## Saccharomyces cerevisiae INA22 – Inner membrane assembly complex subunit 22

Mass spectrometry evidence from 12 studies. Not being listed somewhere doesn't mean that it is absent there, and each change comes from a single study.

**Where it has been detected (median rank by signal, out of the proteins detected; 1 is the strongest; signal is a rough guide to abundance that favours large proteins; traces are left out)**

- cultured cells [no. 2000 of 3700 (9 studies, middle half 940 to 2200)]

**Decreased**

- Saccharomyces cerevisiae chemostat cultures at dilution rate 0.2 per hour; nitrogen limitation (C/N 30) vs carbon limitation: 1.6× (n=2)
- Saccharomyces cerevisiae chemostat cultures at dilution rate 0.2 per hour; nitrogen limitation (C/N 50) vs carbon limitation: 2× (n=2)
- Saccharomyces cerevisiae chemostat cultures at dilution rate 0.2 per hour; nitrogen limitation (C/N 115) vs carbon limitation: 3× (n=2)

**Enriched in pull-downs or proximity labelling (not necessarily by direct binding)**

- streptavidin pull-downs of desthiobiotin-labeled proteins from Saccharomyces cerevisiae cells; DestniID-Odc1 proximity labeling vs empty-vector control: 2.1× (n=3)
- Psd1-His containing complexes from mitochondria of Saccharomyces cerevisiae; Psd1-His vs untagged wild type: quantified only in Psd1-His (n=4)
- streptavidin pull-downs of biotinylated proteins from isolated mitochondria of Saccharomyces cerevisiae; intermembrane space APEX vs no APEX, wild type: quantified only in WT IMS-APEX (n=4)

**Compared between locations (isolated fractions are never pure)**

- Saccharomyces cerevisiae cells expressing Elo3 bait grown in SCD complete medium; Elo3-isolated ER membranes vs whole cell lysate: 4.6× higher (n=3)
- Saccharomyces cerevisiae cells expressing Rtn1 bait grown in SCD complete medium; Rtn1-isolated ER membranes vs whole cell lysate: 4.4× higher (n=3)